Dirigent protein (ZEAMMB73_Zm00001d035561), Zea mays [B4FV87]

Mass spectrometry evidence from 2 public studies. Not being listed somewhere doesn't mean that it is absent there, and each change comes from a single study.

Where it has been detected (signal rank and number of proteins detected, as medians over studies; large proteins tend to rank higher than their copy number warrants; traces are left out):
embryo; rank 810 of 1400 (1 study)

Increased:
mature embryo vs immature embryo — mature zygotic embryos of maize Tuxpeño VS-535 vs immature zygotic embryos of maize Tuxpeño VS-535 — quantified only in Mature embryo (n=3)
drought (10 days) vs well-watered, in inbred B73 — RuBisCO-depleted leaf extracts of maize inbred B73 — 1.6x (n=3)